## Whole-body proteome of Caenorhabditis elegans wild-type and unc-45(m94) worms through a temperature shift and recovery (1 to 433 of 4335)

Whole wild-type and unc-45(m94) worms were grown at 15 °C, shifted to 25 °C for 16–18 h from the L4 stage, and then returned to 15 °C to recover. Worms were collected at each stage. UNC-45 is a muscle chaperone that helps myosin fold and assemble into thick filaments. The temperature-sensitive m94 allele loses function at the higher temperature, causing muscle protein stress and reversible paralysis. This page pools all strains and conditions to show which proteins are most abundant in the adult worm body.

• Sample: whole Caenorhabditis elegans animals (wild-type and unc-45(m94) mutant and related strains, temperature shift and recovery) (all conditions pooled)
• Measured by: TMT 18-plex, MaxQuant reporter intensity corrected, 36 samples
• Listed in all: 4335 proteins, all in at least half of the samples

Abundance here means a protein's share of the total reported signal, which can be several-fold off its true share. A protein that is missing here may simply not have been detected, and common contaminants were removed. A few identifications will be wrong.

unc-54 (Myosin-4): 13000 ppm; vit-2 (Vitellogenin-2): 8400 ppm; eef-2 (Elongation factor 2): 7500 ppm; vit-6 (Vitellogenin-6): 7500 ppm; act-4 (Actin-4): 6000 ppm; hsp-1 (Heat shock protein hsp-1): 6000 ppm; ahcy-1 (Adenosylhomocysteinase): 5300 ppm; vit-3 (Vitellogenin-3): 4800 ppm; hsp-90 (Heat shock protein 90): 4600 ppm; npa-1 (Nematode polyprotein allergen related, post-translationnally cleaved, the diverse 14.5 kDa cleavage products bind lipids and retinol (164.6 kD) (Npa-1)): 4500 ppm; eef-1A.1 (Elongation factor 1-alpha): 4500 ppm; myo-3 (Myosin-3): 4200 ppm; pdi-2 (Protein disulfide-isomerase 2): 4000 ppm; gdh-1 (Glutamate dehydrogenase): 3700 ppm; hsp-60 (Chaperonin homolog Hsp-60, mitochondrial): 3700 ppm.
vgln-1 (K Homology domain-containing protein): 3600 ppm; atp-1 (ATP synthase subunit alpha, mitochondrial): 3500 ppm; ketn-1 (Kettin homolog): 3400 ppm; atp-2 (ATP synthase subunit beta, mitochondrial): 3300 ppm; rpl-3 (Large ribosomal subunit protein uL3): 3200 ppm; rps-3A (Small ribosomal subunit protein eS1): 3100 ppm; lea-1 (Plant Late Embryo Abundant (LEA) related): 3100 ppm; lev-11 (Tropomyosin isoforms a/b/d/f): 3100 ppm; anc-1 (Nuclear anchorage protein 1): 3000 ppm; tbb-1 (Tubulin beta chain): 3000 ppm; fln-1 (Calponin-homology (CH) domain-containing protein): 2900 ppm; F46H5.3 (Probable arginine kinase F46H5.3): 2900 ppm; ifb-1 (Intermediate filament protein ifb-1): 2900 ppm; rpl-7A (Large ribosomal subunit protein eL8): 2900 ppm; vha-13 (V-type proton ATPase catalytic subunit A): 2800 ppm.
tsn-1 (Staphylococcal nuclease domain-containing protein 1): 2700 ppm; sams-1 (Probable S-adenosylmethionine synthase 1): 2700 ppm; mel-32 (Serine hydroxymethyltransferase): 2600 ppm; acdh-1 (Short/branched chain specific acyl-CoA dehydrogenase, mitochondrial): 2600 ppm; hsp-6 (Heat shock protein hsp-6): 2600 ppm; rps-6 (Small ribosomal subunit protein eS6): 2600 ppm; hsp-3 (Heat shock 70 kDa protein C): 2600 ppm; clik-1 (Calponin-like protein OV9M): 2600 ppm; icl-1 (Bifunctional glyoxylate cycle protein): 2600 ppm; unc-15 (Paramyosin): 2500 ppm; pab-1 (Polyadenylate-binding protein): 2500 ppm; tkt-1 (transketolase): 2500 ppm; mup-2 (Troponin T): 2500 ppm; myo-1 (Myosin-1): 2500 ppm; par-5 (14-3-3-like protein 1): 2500 ppm.
unc-87 (Protein unc-87): 2500 ppm; fasn-1 (Fatty acid synthase): 2400 ppm; pygl-1 (Alpha-1,4 glucan phosphorylase): 2400 ppm; rack-1 (Small ribosomal subunit protein RACK1): 2300 ppm; pdi-3 (Protein disulfide-isomerase): 2300 ppm; cct-2 (T-complex protein 1 subunit beta): 2300 ppm; idh-1 (Isocitrate dehydrogenase): 2300 ppm; pmt-2 (Phosphoethanolamine N-methyltransferase 2): 2300 ppm; rps-2 (Small ribosomal subunit protein uS5): 2300 ppm; rps-3 (Small ribosomal subunit protein uS3): 2200 ppm; cct-5 (T-complex protein 1 subunit epsilon): 2200 ppm; rps-4 (Small ribosomal subunit protein eS4): 2200 ppm; aco-2 (Probable aconitate hydratase, mitochondrial): 2200 ppm; myo-2 (Myosin-2): 2200 ppm; eef-1G (Probable elongation factor 1-gamma): 2100 ppm.
aldo-2 (Fructose-bisphosphate aldolase 2): 2100 ppm; cyn-7 (Peptidyl-prolyl cis-trans isomerase 7): 2100 ppm; ifb-2 (Intermediate filament protein ifb-2): 2100 ppm; rpl-7 (Large ribosomal subunit protein uL30): 2100 ppm; mdh-2 (Malate dehydrogenase, mitochondrial): 2100 ppm; tct-1 (Translationally-controlled tumor protein homolog): 2100 ppm; aco-1 (Cytoplasmic aconitate hydratase): 2100 ppm; ant-1.1 (ADP/ATP translocase): 2000 ppm; adk-1 (Adenosine kinase): 2000 ppm; rpl-4 (Large ribosomal subunit protein uL4): 2000 ppm; enol-1 (Enolase): 2000 ppm; mig-6 (Papilin): 2000 ppm; hsp-110 (Heat shock protein 110): 2000 ppm; dim-1 (Disorganized muscle protein 1): 1900 ppm; chc-1 (Probable clathrin heavy chain 1): 1900 ppm.
mlc-2 (Myosin regulatory light chain 2): 1900 ppm; asp-1 (Aspartic protease 1): 1900 ppm; ucr-1 (Cytochrome b-c1 complex subunit 1, mitochondrial): 1900 ppm; CELE_W10C8.5 (arginine kinase): 1900 ppm; vha-12 (V-type proton ATPase subunit B 1): 1800 ppm; eef-1B.2 (Probable elongation factor 1-beta/1-delta 2): 1800 ppm; lmn-1 (Lamin-1): 1800 ppm; pck-2 (Phosphoenolpyruvate carboxykinase [GTP]): 1800 ppm; rpl-26 (Large ribosomal subunit protein uL24): 1800 ppm; pyc-1 (Pyruvate carboxylase 1): 1800 ppm; mlc-3 (Myosin, essential light chain): 1800 ppm; kat-1 (Acetyl-CoA acetyltransferase homolog, mitochondrial): 1800 ppm; cct-8 (T-complex protein 1 subunit theta): 1700 ppm; rpl-13A (Large ribosomal subunit protein uL13): 1700 ppm; crt-1 (Calreticulin): 1700 ppm.
rps-8 (Small ribosomal subunit protein eS8): 1700 ppm; pcca-1 (Propionyl-CoA carboxylase alpha chain, mitochondrial): 1700 ppm; rplp-0 (Large ribosomal subunit protein uL10): 1700 ppm; enpl-1 (Endoplasmin homolog): 1700 ppm; msra-1 (peptide-methionine (S)-S-oxide reductase): 1600 ppm; cdc-48.1 (Transitional endoplasmic reticulum ATPase homolog 1): 1600 ppm; ech-6 (Probable enoyl-CoA hydratase, mitochondrial): 1600 ppm; fkb-2 (Peptidyl-prolyl cis-trans isomerase): 1600 ppm; pars-1 (proline--tRNA ligase): 1600 ppm; dct-16 (DAF-16/FOXO Controlled, germline Tumor affecting): 1600 ppm; cct-3 (T-complex protein 1 subunit gamma): 1600 ppm; inf-1 (Eukaryotic initiation factor 4A): 1600 ppm; vha-15 (Probable V-type proton ATPase subunit H 2): 1600 ppm; dhs-28 (SCP2 domain-containing protein): 1600 ppm; alh-1 (Aldehyde dehydrogenase domain-containing protein): 1600 ppm.
rpl-18A (Large ribosomal subunit protein eL20): 1600 ppm; ogdh-1 (2-oxoglutarate dehydrogenase, mitochondrial): 1600 ppm; rpl-13 (Large ribosomal subunit protein eL13): 1600 ppm; ilys-5 (lysozyme): 1600 ppm; gpd-3 (Glyceraldehyde-3-phosphate dehydrogenase 3): 1600 ppm; ears-1 (glutamate--tRNA ligase): 1500 ppm; pgk-1 (Probable phosphoglycerate kinase): 1500 ppm; ech-1.2 (Trifunctional enzyme subunit alpha, mitochondrial): 1500 ppm; rpl-10L (Large ribosomal subunit protein uL16): 1500 ppm; nuo-5 (NADH-ubiquinone oxidoreductase 75 kDa subunit, mitochondrial): 1500 ppm; rpl-6 (Large ribosomal subunit protein eL6): 1500 ppm; rpl-5 (Large ribosomal subunit protein uL18): 1500 ppm; nex-1 (Annexin): 1500 ppm; CELE_Y69A2AR.18 (F-ATPase gamma subunit): 1500 ppm; fkb-5 (Peptidyl-prolyl cis-trans isomerase): 1500 ppm.
cct-1 (T-complex protein 1 subunit alpha): 1500 ppm; glp-4 (Valine--tRNA ligase): 1500 ppm; pdi-1 (Protein disulfide-isomerase 1): 1500 ppm; tufm-1 (Elongation factor Tu, mitochondrial): 1400 ppm; tba-2 (Tubulin alpha-2 chain): 1400 ppm; cey-2 (CSD domain-containing protein): 1400 ppm; rps-19 (Small ribosomal subunit protein eS19): 1400 ppm; fib-1 (rRNA 2'-O-methyltransferase fibrillarin): 1400 ppm; epi-1 (Laminin-like protein epi-1): 1400 ppm; lbp-6 (Fatty acid-binding protein homolog 6): 1400 ppm; asb-2 (ATP synthase F(0) complex subunit B2, mitochondrial): 1400 ppm; alh-9 (Putative aldehyde dehydrogenase family 7 member A1 homolog): 1400 ppm; gta-1 (Probable 4-aminobutyrate aminotransferase, mitochondrial): 1400 ppm; dpyd-1 (Dihydropyrimidine dehydrogenase [NADP(+)]): 1400 ppm; aars-2 (Alanine--tRNA ligase, cytoplasmic): 1400 ppm.
cgh-1 (ATP-dependent RNA helicase cgh-1): 1400 ppm; nol-56 (Nucleolar protein 56): 1400 ppm; ifg-1 (MIF4G domain-containing protein): 1400 ppm; oatr-1 (Probable ornithine aminotransferase, mitochondrial): 1300 ppm; act-5 (Actin): 1300 ppm; nmy-1 (Myosin-11): 1300 ppm; lec-2 (32 kDa GBP): 1300 ppm; nol-58 (Nop domain-containing protein): 1300 ppm; cct-6 (T-complex protein 1 subunit zeta): 1300 ppm; dld-1 (Dihydrolipoyl dehydrogenase, mitochondrial): 1300 ppm; rps-11 (Small ribosomal subunit protein uS17): 1300 ppm; rpl-8 (Large ribosomal subunit protein uL2): 1300 ppm; alh-8 (Probable methylmalonate-semialdehyde/malonate-semialdehyde dehydrogenase [acylating], mitochondrial): 1300 ppm; acaa-2 (3-ketoacyl-CoA thiolase, mitochondrial): 1300 ppm; mdh-1 (Malate dehydrogenase, cytoplasmic): 1300 ppm.
vab-10 (Nesprin-1): 1300 ppm; rpl-27a (Large ribosomal subunit protein uL15): 1300 ppm; uba-1 (E1 ubiquitin-activating enzyme): 1300 ppm; eif-3.B (Eukaryotic translation initiation factor 3 subunit B): 1300 ppm; CELE_W08E12.7 (Peptidase M24 domain-containing protein): 1300 ppm; ftt-2 (14-3-3-like protein 2): 1300 ppm; rps-13 (Small ribosomal subunit protein uS15): 1300 ppm; gcn-1 (TOG domain-containing protein): 1300 ppm; prmt-1 (Protein arginine N-methyltransferase 1): 1300 ppm; pyr-1 (Multifunctional protein pyr-1): 1300 ppm; ola-1 (Obg-like ATPase 1): 1300 ppm; pdha-1 (Probable pyruvate dehydrogenase E1 component subunit alpha, mitochondrial): 1300 ppm; tnt-2 (Troponin T): 1300 ppm; car-1 (Protein LSM14 homolog car-1): 1300 ppm; fum-1 (Probable fumarate hydratase, mitochondrial): 1300 ppm.
hpd-1 (4-hydroxyphenylpyruvate dioxygenase): 1300 ppm; acbp-1 (Acyl-CoA-binding protein homolog 1): 1200 ppm; eif-2gamma (protein-synthesizing GTPase): 1200 ppm; cct-4 (T-complex protein 1 subunit delta): 1200 ppm; rpl-11.2 (Large ribosomal subunit protein uL5B): 1200 ppm; cct-7 (T-complex protein 1 subunit eta): 1200 ppm; rpl-23 (Large ribosomal subunit protein uL14): 1200 ppm; rpl-28 (Large ribosomal subunit protein eL28): 1200 ppm; unc-89 (Muscle M-line assembly protein unc-89): 1200 ppm; rpl-9 (Large ribosomal subunit protein uL6): 1200 ppm; rpn-1 (26S proteasome non-ATPase regulatory subunit 2): 1200 ppm; pyk-1 (Pyruvate kinase): 1200 ppm; rps-0 (Small ribosomal subunit protein uS2): 1200 ppm; vha-11 (V-type proton ATPase subunit C): 1200 ppm; cpn-3 (Calponin-homology (CH) domain-containing protein): 1200 ppm.
aldo-1 (Fructose-bisphosphate aldolase 1): 1200 ppm; hach-1 (3-hydroxyisobutyryl-CoA hydrolase, mitochondrial): 1200 ppm; rpl-22 (Large ribosomal subunit protein eL22): 1200 ppm; rps-14 (Small ribosomal subunit protein uS11): 1200 ppm; cts-1 (Probable citrate synthase, mitochondrial): 1200 ppm; pes-9 (Peptidase M20 dimerisation domain-containing protein): 1200 ppm; ssb-1 (Lupus La protein): 1200 ppm; pod-2 (Acetyl-CoA carboxylase): 1200 ppm; msp-49/msp-19/msp-63/… (Major sperm protein 49): 1200 ppm; phdh-1 (D-3-phosphoglycerate dehydrogenase): 1200 ppm; F27D4.1 (Probable electron transfer flavoprotein subunit alpha, mitochondrial): 1200 ppm; sdha-1 (Succinate dehydrogenase [ubiquinone] flavoprotein subunit, mitochondrial): 1200 ppm; rpl-35A (Large ribosomal subunit protein eL33): 1200 ppm; CELE_Y43F8B.1 (Prion-like-(Q/N-rich)-domain-bearing protein): 1200 ppm; C32F10.8 (alanine transaminase): 1200 ppm.
rpl-32 (60S ribosomal protein L32): 1200 ppm; glh-1 (ATP-dependent RNA helicase glh-1): 1200 ppm; egl-45 (Eukaryotic translation initiation factor 3 subunit A): 1200 ppm; ifc-2 (Intermediate filament protein ifc-2): 1200 ppm; lfi-1 (Rootletin-like coiled-coil domain-containing protein): 1200 ppm; rps-9 (Small ribosomal subunit protein uS4): 1200 ppm; idha-1 (Probable isocitrate dehydrogenase [NAD] subunit alpha, mitochondrial): 1200 ppm; lec-1 (Galectin): 1100 ppm; F37C4.5 (Protein F37C4.5): 1100 ppm; spc-1 (Spectrin alpha chain): 1100 ppm; rps-18 (Small ribosomal subunit protein uS13): 1100 ppm; rpl-10a (Large ribosomal subunit protein uL1): 1100 ppm; ddx-17 (RNA helicase): 1100 ppm; hphd-1 (Hydroxyacid-oxoacid transhydrogenase, mitochondrial): 1100 ppm; CELE_Y22D7AL.10 (10 kDa heat shock protein, mitochondrial): 1100 ppm.
npp-9 (Nuclear Pore complex Protein): 1100 ppm; mai-2 (ATPase inhibitor mai-2, mitochondrial): 1100 ppm; rps-15 (Small ribosomal subunit protein uS19): 1100 ppm; unc-22 (Twitchin): 1100 ppm; prdx-3 (Probable peroxiredoxin prdx-3): 1100 ppm; dkc-1 (Putative H/ACA ribonucleoprotein complex subunit 4): 1100 ppm; tpi-1 (Triosephosphate isomerase): 1100 ppm; ifa-1 (Intermediate filament protein ifa-1): 1100 ppm; hsp-4 (Endoplasmic reticulum chaperone BiP homolog): 1100 ppm; imb-3 (Importin N-terminal domain-containing protein): 1100 ppm; CELE_T19B10.2 (DUF19 domain-containing protein): 1100 ppm; got-2.2 (Aspartate aminotransferase): 1100 ppm; CELE_T23E7.2 (Fibronectin type-III domain-containing protein): 1100 ppm; sars-1 (Probable serine--tRNA ligase, cytoplasmic): 1100 ppm; rpl-30 (Large ribosomal subunit protein eL30): 1100 ppm.
acdh-12 (Very long-chain specific acyl-CoA dehydrogenase, mitochondrial): 1100 ppm; qars-1 (Probable glutamine--tRNA ligase): 1100 ppm; tars-1 (Threonine--tRNA ligase, cytoplasmic): 1100 ppm; gpd-4 (Glyceraldehyde-3-phosphate dehydrogenase 4): 1100 ppm; gln-3 (Glutamine synthetase): 1100 ppm; abce-1 (ABC transporter, class E): 1100 ppm; rml-1 (UTP--glucose-1-phosphate uridylyltransferase): 1100 ppm; sti-1 (Stress-induced-phosphoprotein 1): 1100 ppm; rpl-18 (Large ribosomal subunit protein eL18): 1000 ppm; vha-8 (V-type proton ATPase subunit E): 1000 ppm; C28H8.3 (Uncharacterized helicase C28H8.3): 1000 ppm; rps-17 (Small ribosomal subunit protein eS17): 1000 ppm; ctsa-1.1 (Serine carboxypeptidase ctsa-1.1): 1000 ppm; ndk-1 (Nucleoside diphosphate kinase): 1000 ppm; mua-6 (Intermediate filament protein ifa-2): 1000 ppm.
atp-3 (Oligomycin sensitivity conferral protein): 1000 ppm; tag-273 (LIM zinc-binding domain-containing protein): 1000 ppm; unc-45 (UNC-45): 1000 ppm; rars-1 (Probable arginine--tRNA ligase, cytoplasmic): 1000 ppm; eif-2alpha (Eukaryotic translation initiation factor 2 subunit 1): 1000 ppm; ctsa-2 (Carboxypeptidase): 1000 ppm; gdi-1 (Rab GDP dissociation inhibitor): 1000 ppm; rpl-21 (Large ribosomal subunit protein eL21): 1000 ppm; irg-7 (Protein irg-7): 990 ppm; laf-1 (ATP-dependent RNA helicase laf-1): 990 ppm; iff-1 (Eukaryotic translation initiation factor 5A-1): 990 ppm; rpl-24 (Large ribosomal subunit protein eL24): 980 ppm; erm-1 (Moesin/ezrin/radixin homolog 1): 970 ppm; lars-1 (Leucine--tRNA ligase): 970 ppm; suca-1 (Succinate--CoA ligase [ADP-forming] subunit beta, mitochondrial): 970 ppm.
dars-1 (Aspartate--tRNA ligase, cytoplasmic): 970 ppm; rmd-2 (TPR_REGION domain-containing protein): 970 ppm; lec-5 (Galectin): 970 ppm; pyp-1 (Inorganic pyrophosphatase 1): 970 ppm; asp-6 (Aspartic protease 6): 960 ppm; rplp-2.1 (Large ribosomal subunit protein P2): 950 ppm; C05C10.3 (Probable succinyl-CoA:3-ketoacid coenzyme A transferase, mitochondrial): 950 ppm; atp-5 (ATP synthase subunit d, mitochondrial): 940 ppm; pas-7 (Proteasome subunit alpha type-3): 940 ppm; ndub-10 (NADH dehydrogenase [ubiquinone] 1 beta subcomplex subunit 10): 940 ppm; sqd-1 (RRM domain-containing protein): 930 ppm; C07D8.6 (NADP-dependent oxidoreductase domain-containing protein): 930 ppm; dhc-1 (Dynein heavy chain, cytoplasmic): 930 ppm; unc-70 (Spectrin beta chain): 930 ppm; rps-16 (Small ribosomal subunit protein uS9): 930 ppm.
pdi-6 (Protein disulfide-isomerase A6 homolog): 920 ppm; tald-1 (Transaldolase): 920 ppm; atp-4 (ATP synthase-coupling factor 6, mitochondrial): 920 ppm; rps-20 (Small ribosomal subunit protein uS10): 920 ppm; nap-1 (Nucleosome assembly protein 1-like 1): 920 ppm; rps-12 (Small ribosomal subunit protein eS12): 910 ppm; dhs-25 ((3R)-3-hydroxyacyl-CoA dehydrogenase): 910 ppm; prdx-2 (Peroxiredoxin prdx-2): 910 ppm; sucl-1 (Succinate--CoA ligase [ADP/GDP-forming] subunit alpha, mitochondrial): 890 ppm; rps-5 (Small ribosomal subunit protein uS7): 890 ppm; hmg-1.1 (HMG box domain-containing protein): 890 ppm; unc-27 (Troponin I 2): 890 ppm; pas-1 (Proteasome subunit alpha type-6): 890 ppm; let-754 (Adenylate kinase): 880 ppm; ran-1 (GTP-binding nuclear protein ran-1): 880 ppm.
eif-3.I (Eukaryotic translation initiation factor 3 subunit I): 880 ppm; pccb-1 (Propionyl-CoA carboxylase beta chain, mitochondrial): 880 ppm; rpl-34 (Large ribosomal subunit protein eL34): 870 ppm; pat-10 (EF-hand domain-containing protein): 870 ppm; gpdh-2 (Probable glycerol-3-phosphate dehydrogenase 2): 870 ppm; srlf-1 (SXP/RAL-2 family protein Ani s 5-like cation-binding domain-containing protein): 860 ppm; sgt-1 (SGTA homodimerisation domain-containing protein): 850 ppm; copb-2 (Probable coatomer subunit beta'): 850 ppm; mccc-1 (Methylcrotonoyl-CoA carboxylase subunit alpha, mitochondrial): 840 ppm; dlat-1 (Dihydrolipoyllysine-residue acetyltransferase component of pyruvate dehydrogenase complex, mitochondrial): 840 ppm; bcat-1 (Branched-chain-amino-acid aminotransferase, cytosolic): 840 ppm; CELE_F49E2.5 (Nucleolar protein 16): 840 ppm; pas-5 (Proteasome subunit alpha type-5): 840 ppm; npp-21 (TPR_MLP1_2 domain-containing protein): 840 ppm; rps-27 (Small ribosomal subunit protein eS27): 830 ppm.
tcc-1 (Ribosome-binding protein 1): 830 ppm; clu-1 (Clustered mitochondria protein homolog): 830 ppm; hpo-18 (ATP synthase subunit epsilon, mitochondrial): 830 ppm; eif-3.H (Eukaryotic translation initiation factor 3 subunit H): 830 ppm; cdc-48.2 (Transitional endoplasmic reticulum ATPase homolog 2): 820 ppm; ZC434.8 (Probable arginine kinase ZC434.8): 820 ppm; rme-1 (Dynamin-type G domain-containing protein): 820 ppm; gars-1 (Glycine--tRNA ligase): 810 ppm; rpl-17 (Large ribosomal subunit protein uL22): 810 ppm; eif-3.C (Eukaryotic translation initiation factor 3 subunit C): 810 ppm; alx-1 (Apoptosis-linked gene 2-interacting protein X 1): 800 ppm; dlst-1 (Dihydrolipoyllysine-residue succinyltransferase component of 2-oxoglutarate dehydrogenase complex, mitochondrial): 800 ppm; sams-3 (Probable S-adenosylmethionine synthase 3): 800 ppm; vit-5 (Vitellogenin-5): 800 ppm; rpl-36 (Large ribosomal subunit protein eL36): 790 ppm.
rpn-2 (26S proteasome non-ATPase regulatory subunit 1): 790 ppm; tin-44 (Probable mitochondrial import inner membrane translocase subunit tin-44): 790 ppm; pgm-2 (Phosphoglucomutase-2): 790 ppm; CELE_Y37E3.17 (Dimethylglycine dehydrogenase, mitochondrial): 780 ppm; pgm-1 (phosphoglucomutase (alpha-D-glucose-1,6-bisphosphate-dependent)): 780 ppm; rpt-4 (Probable 26S proteasome regulatory subunit 10B): 780 ppm; tln-1 (FERM domain-containing protein): 780 ppm; pud-2.1 (Up-regulated in Daf-2 domain-containing protein): 780 ppm; rps-25 (Small ribosomal subunit protein eS25): 780 ppm; rpl-35 (Large ribosomal subunit protein uL29): 780 ppm; rpt-1 (26S proteasome regulatory subunit 7): 780 ppm; pat-12 (Protein pat-12): 770 ppm; CELE_K12C11.1 (Xaa-Pro dipeptidase): 770 ppm; mars-1 (Methionine--tRNA ligase, cytoplasmic): 770 ppm; CELE_F44E7.4 (Insulin-degrading enzyme): 770 ppm.
C23G10.2 (RutC family protein C23G10.2): 770 ppm; vit-4 (Vitellogenin-4): 770 ppm; iars-1 (Isoleucine--tRNA ligase, cytoplasmic): 760 ppm; cyn-5 (Peptidyl-prolyl cis-trans isomerase 5): 760 ppm; C14B9.2 (Probable protein disulfide-isomerase A4): 760 ppm; rpl-15 (Large ribosomal subunit protein eL15): 760 ppm; gst-1 (Glutathione S-transferase P): 760 ppm; mtrr-1 (Methionine synthase reductase): 760 ppm; top-2 (DNA topoisomerase 2 top-2): 760 ppm; icd-2 (Nascent polypeptide-associated complex subunit alpha): 750 ppm; T25B9.9 (6-phosphogluconate dehydrogenase, decarboxylating): 750 ppm; gpi-1 (Glucose-6-phosphate isomerase): 750 ppm; eif-3.j (Eukaryotic translation initiation factor 3 30 kDa subunit): 750 ppm; got-1.2 (Aspartate aminotransferase, cytoplasmic): 750 ppm; acp-6 (Histidine phosphatase family protein): 740 ppm.
rpn-3 (26S proteasome non-ATPase regulatory subunit 3): 740 ppm; kin-2 (cAMP-dependent protein kinase regulatory subunit): 740 ppm; copg-1 (Probable coatomer subunit gamma): 740 ppm; gpx-2 (Glutathione peroxidase 2): 740 ppm; ipgm-1 (2,3-bisphosphoglycerate-independent phosphoglycerate mutase): 740 ppm; gtbp-1 (Ras GTPase-activating protein-binding protein gtbp-1): 740 ppm; exc-15 (NADP-dependent oxidoreductase domain-containing protein): 740 ppm; gcst-1 (Aminomethyltransferase): 740 ppm; fln-2 (Calponin-homology (CH) domain-containing protein): 740 ppm; copa-1 (Coatomer subunit alpha): 740 ppm; F53E2.2 (Actin-depolymerizing factor 1, isoforms a/b): 740 ppm; vig-1 (Hyaluronan/mRNA-binding protein domain-containing protein): 740 ppm; hrg-11.3 (C-type LECtin): 730 ppm; ivd-1 (Isovaleryl-CoA dehydrogenase, mitochondrial): 730 ppm; pas-4 (Proteasome subunit alpha type-7): 730 ppm.
adh-5 (Alcohol dehydrogenase class-3): 730 ppm; aass-1 (Saccharopine dehydrogenase): 730 ppm; nuo-4 (NADH dehydrogenase [ubiquinone] 1 alpha subcomplex subunit 10, mitochondrial): 730 ppm; larp-1 (La-related protein 1): 730 ppm; ccg-1 (Conserved Cysteine/Glycine domain protein): 730 ppm; nuo-1 (NADH dehydrogenase [ubiquinone] flavoprotein 1, mitochondrial): 730 ppm; rpl-27 (Large ribosomal subunit protein eL27): 720 ppm; pck-1 (Phosphoenolpyruvate carboxykinase [GTP]): 720 ppm; F01G4.6 (Phosphate carrier protein, mitochondrial): 720 ppm; ucr-2.1 (Peptidase_M16 domain-containing protein): 720 ppm; hsp-16.41 (Heat shock protein Hsp-16.41): 720 ppm; CELE_E01G4.6 (CPG4 domain-containing protein): 720 ppm; adh-1 (Alcohol dehydrogenase 1): 720 ppm; CELE_F42A10.5 (Protein CDV3 homolog): 720 ppm; ran-3 (Regulator of chromosome condensation): 720 ppm.
eif-3.D (Eukaryotic translation initiation factor 3 subunit D): 710 ppm; fkb-6 (peptidylprolyl isomerase): 710 ppm; nep-17 (Peptidase_M13_N domain-containing protein): 710 ppm; wago-1 (Argonaute protein wago-1): 710 ppm; lam-2 (Laminin-like protein lam-2): 710 ppm; rps-15a (Ribosomal Protein, Small subunit): 700 ppm; dao-5 (Nucleolar protein dao-5): 700 ppm; cif-1 (COP9/Signalosome and eIF3 complex-shared subunit 1): 700 ppm; csr-1 (Piwi domain-containing protein): 700 ppm; nog-1 (Nucleolar GTP-binding protein 1): 700 ppm; rps-10 (Plectin/eS10 N-terminal domain-containing protein): 700 ppm; cand-1 (Cullin-associated NEDD8-dissociated protein 1): 700 ppm; alh-12 (Aldehyde dehydrogenase domain-containing protein): 700 ppm; alh-3 (10-formyltetrahydrofolate dehydrogenase): 690 ppm; tpp-2 (Tripeptidyl-peptidase 2): 690 ppm.
lam-1 (Laminin subunit beta-1): 690 ppm; clik-2 (Calponin-like protein clik-2): 690 ppm; CELE_Y94H6A.10 (Ulp1 protease family, C-terminal catalytic domain containing protein): 690 ppm; pam-1 (Puromycin-sensitive aminopeptidase): 690 ppm; fars-3 (Phenylalanine--tRNA ligase beta subunit): 680 ppm; rpl-23A.1 (Large ribosomal subunit protein uL23A): 680 ppm; rpl-37.2 (Large ribosomal subunit protein eL37): 680 ppm; dsc-4 (Microsomal triglyceride transfer protein homolog): 680 ppm; unc-60 (Actin-depolymerizing factor 2, isoform c): 670 ppm; CELE_T02G5.7 (Acetyl-CoA C-acetyltransferase): 670 ppm; cpl-1 (Cathepsin L-like): 670 ppm; abcf-1 (ABC transporter domain-containing protein): 670 ppm; sca-1 (Calcium-transporting ATPase): 660 ppm; rpl-19 (Large ribosomal subunit protein eL19): 660 ppm; gspd-1 (Glucose-6-phosphate 1-dehydrogenase): 660 ppm.
acdh-9 (Isobutyryl-CoA dehydrogenase, mitochondrial): 660 ppm; ctl-2 (Peroxisomal catalase 1): 660 ppm; nlt-1 (Non-specific lipid-transfer protein-like 1): 650 ppm; kars-1 (Lysine--tRNA ligase): 650 ppm; etfb-1 (Electron transfer flavoprotein subunit beta): 650 ppm; cysl-2 (Bifunctional L-3-cyanoalanine synthase/cysteine synthase): 650 ppm; pas-3 (Proteasome subunit alpha type-4): 650 ppm; iffb-1 (Eukaryotic translation initiation factor 5B): 650 ppm; eat-6 (Sodium/potassium-transporting ATPase subunit alpha): 640 ppm; plin-1 (Perilipin-1 homolog): 640 ppm; argk-1 (arginine kinase): 640 ppm; phb-2 (Mitochondrial prohibitin complex protein 2): 640 ppm; dhgd-1 (D-2-hydroxyglutarate dehydrogenase, mitochondrial): 640 ppm; ctsa-1.2 (Serine carboxypeptidase ctsa-1.2): 640 ppm; adss-1 (Adenylosuccinate synthetase): 640 ppm.
dbt-1 (Lipoamide acyltransferase component of branched-chain alpha-keto acid dehydrogenase complex, mitochondrial): 640 ppm; ucr-2.2 (Peptidase M16 N-terminal domain-containing protein): 640 ppm; ule-4 (UPF0375 protein ule-4): 630 ppm; C18B2.5 (G domain-containing protein): 630 ppm; CELE_Y39G8B.1 (NADP-dependent oxidoreductase domain-containing protein): 630 ppm; cey-3 (CSD domain-containing protein): 630 ppm; hrpr-1 (RRM domain-containing protein): 630 ppm; CELE_F33D11.10 (RNA helicase): 630 ppm; zig-12 (Ig-like domain-containing protein): 630 ppm; ads-1 (Alkyldihydroxyacetonephosphate synthase): 630 ppm; atn-1 (Alpha-actinin, sarcomeric): 620 ppm; gldc-1 (Glycine cleavage system P protein): 620 ppm; icd-1 (Transcription factor BTF3 homolog): 620 ppm.

Body-wall muscle proteins rank near the top: the major myosin heavy chain UNC-54, together with MYO-3, actin, tropomyosin (LEV-11), paramyosin and troponin T. Several vitellogenins (VIT-2, VIT-6, VIT-3) also rank highly, which fits yolk made by the intestine of adult hermaphrodites. Translation factors (EEF-2, EEF-1A.1), ribosomal proteins, chaperones such as HSP-1, HSP-90 and HSP-60, and the glyoxylate-cycle enzyme ICL-1 make up much of the rest of the upper list.